Title: Gluconolactone

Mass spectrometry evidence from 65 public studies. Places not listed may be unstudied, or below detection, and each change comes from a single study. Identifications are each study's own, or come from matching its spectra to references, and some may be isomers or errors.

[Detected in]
• liver (Mus musculus): 7 studies
• infected red blood cells (Plasmodium falciparum with Homo sapiens): 6 studies
• blood serum (Homo sapiens): 5 studies
• blood plasma (Homo sapiens): 3 studies
• blood plasma (Mus musculus): 3 studies
• feces (Homo sapiens): 2 studies
• feces (Mus musculus): 2 studies
• gastrocnemius muscle (Mus musculus): 2 studies
• cultured cells (Saccharomyces cerevisiae): 2 studies
• seedling (Arabidopsis thaliana): 1 study
• whole animal (Caenorhabditis elegans): 1 study
• brain (Danio rerio): 1 study
• eye (Danio rerio): 1 study
• fin (Danio rerio): 1 study
• heart (Danio rerio): 1 study
• intestine (Danio rerio): 1 study
• liver (Danio rerio): 1 study
• muscle (Danio rerio): 1 study
• blood serum (Danio rerio): 1 study
• cultured cells (Escherichia coli): 1 study
• latex (Hevea brasiliensis): 1 study
• liver (Homo sapiens): 1 study
• cerebrospinal fluid (Homo sapiens): 1 study
• red blood cells (Homo sapiens): 1 study
• HOG cells (Homo sapiens): 1 study
• peripheral blood mononuclear cells (Homo sapiens): 1 study
• tumor-associated myeloid cells (Homo sapiens): 1 study
• T cells (Homo sapiens): 1 study
• MIA PaCa-2 cells (Homo sapiens): 1 study
• IMR-90 cells (Homo sapiens): 1 study
• urine (Homo sapiens): 1 study
• pupa (Megachile rotundata): 1 study
• quadriceps muscle (Mus musculus): 1 study
• cecal contents (Mus musculus): 1 study
• small intestine contents (Mus musculus): 1 study
• stress erythroid progenitors (Mus musculus): 1 study
• hematopoietic stem and progenitor cells (Mus musculus): 1 study
• tumor-associated myeloid cells (Mus musculus): 1 study
• bone marrow-derived macrophages (Mus musculus): 1 study
• heart (Mus musculus): 1 study
• kidney (Mus musculus): 1 study
• feces (Mus musculus with Limosilactobacillus reuteri): 1 study
• extensor digitorum longus muscle (Mus musculus): 1 study
• soleus muscle (Mus musculus): 1 study
• blood serum (Mus musculus): 1 study
• colon (Mus musculus): 1 study
• leaf (Oryza sativa): 1 study
• infected red blood cells (Plasmodium falciparum): 1 study
• liver (Rattus norvegicus): 1 study
• urine (Rattus norvegicus): 1 study
• ovary (Solanum lycopersicum): 1 study
• cecal microbiota (microbial community): 1 study

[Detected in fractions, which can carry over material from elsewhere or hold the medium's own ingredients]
• egg, polar extract (Apis mellifera): 1 study
• cardiac fibroblasts, culture medium (Homo sapiens): 1 study
• HL-1 cells, culture medium (Mus musculus): 1 study

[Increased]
• compound 25 vs DMSO, in magnet-purified trophozoite-stage Plasmodium falciparum 3D7-infected human red blood cells: 3.5x (n=4)
• atovaquone vs DMSO, in magnet-purified trophozoite-stage Plasmodium falciparum 3D7-infected human red blood cells: 11x (n=4)
• red-eye pupae vs prepupae, in whole pupae of the alfalfa leafcutting bee Megachile rotundata: 1.5x (n=20)
• fasting for 4 hours vs fed ad libitum, in whole Caenorhabditis elegans worms: 1.8x (n=3)

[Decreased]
• 24 h fasted vs fed, both saline-treated, in serum of adult male mice: 9.4x (n=4)
• high-cellulose purified diet with 8% inulin vs low-fiber purified diet, both with anti-PD-1, in feces of female C57BL/6J mice bearing subcutaneous tumors: 1.5x (n=6)
• anoxia (0.1% O2) vs normoxia (21% O2), in human HCT-116 colorectal cancer cells, aqueous-phase metabolite extract: 1.5x (n=10)
• P. falciparum-infected vs uninfected red blood cells, both untreated, in magnetically purified Plasmodium falciparum 3D7 trophozoite-infected human red blood cells vs uninfected human red blood cells: 14x (n=3, technical repeats)
• 3% D-allulose diet vs control diet, in liver of male Wistar rats: 2.5x (n=6)